MAGUK p55 subfamily member 5 (Mpp5) in Mus musculus

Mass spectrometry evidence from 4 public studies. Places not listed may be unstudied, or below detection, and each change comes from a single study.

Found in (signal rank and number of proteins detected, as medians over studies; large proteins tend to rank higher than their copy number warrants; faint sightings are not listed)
• cortical astrocytes [#650 of 6500 (1 study)]
• NSC-34 cells [#2400 of 6300 (1 study)]
• N9 microglia [#2800 of 6300 (1 study)]
• MH22a cells [#2800 of 6300 (1 study)]
• ML-1 cells [#3200 of 7000 (1 study)]

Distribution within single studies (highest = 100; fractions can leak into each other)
• kidney 100, brain 66, liver 40

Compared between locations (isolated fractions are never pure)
• Mus musculus; kidney vs brain: 1.5-fold higher (n=2)
• Mus musculus; liver vs brain: 1.7-fold lower (n=2)